## Pseudomonas aeruginosa rpsG Small ribosomal subunit protein uS7

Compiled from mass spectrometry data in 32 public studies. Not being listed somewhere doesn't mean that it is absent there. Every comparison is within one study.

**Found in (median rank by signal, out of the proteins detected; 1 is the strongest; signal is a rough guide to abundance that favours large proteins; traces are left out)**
cultured cells (Pseudomonas aeruginosa with Pseudomonas phage WCHPA-P1); no. 14 of 3400 (1 study)
intracellular in epithelial cells (Pseudomonas aeruginosa with Homo sapiens); no. 27 of 4200 (1 study)
cultured cells (Pseudomonas aeruginosa with Pseudomonas phage phiKZ); no. 27 of 3000 (2 studies, 12 to 42)
cultured cells; no. 48 of 2500 (22 studies, middle half 24 to 89)
pellicle biofilm; no. 950 of 1800 (1 study)

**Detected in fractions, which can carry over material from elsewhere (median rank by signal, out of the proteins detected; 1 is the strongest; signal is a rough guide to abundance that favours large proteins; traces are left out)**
cultured cells, soluble fraction; no. 25 of 2200 (1 study)
cultured cells, extracellular vesicles; no. 22 of 1500 (2 studies, 2 to 42)
cultured cells, membranes; no. 62 of 2000 (2 studies, 15 to 110)
cultured cells, polyphosphate granule-enriched pellet; no. 55 of 720 (1 study)
cultured cells, cell surface; no. 94 of 930 (1 study)
cultured cells, culture medium; no. 92 of 520 (2 studies, 58 to 120)

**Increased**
Pseudomonas aeruginosa cultured in LB medium to early stationary phase | oxaborole-resistant mutant 10 vs wild type | 1.7x (n=4)
Pseudomonas aeruginosa cultured in LB medium to early stationary phase | oxaborole-resistant mutant 11 vs wild type | 1.6x (n=4)
Pseudomonas aeruginosa UCBPP-PA14 cells in MOPS minimal medium | nutrient-replete growth vs 48 h nitrogen starvation | 4x (n=4)
Pseudomonas aeruginosa PAO1 cells | 10 µM D3 vs DMSO | 1.6x (n=4)

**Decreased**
Pseudomonas aeruginosa PA14 liquid cultures | 6 h vs 1 h of growth | 2.3x (n=4)
Pseudomonas aeruginosa PA14 liquid cultures | 10 h vs 1 h of growth | 2.3x (n=4)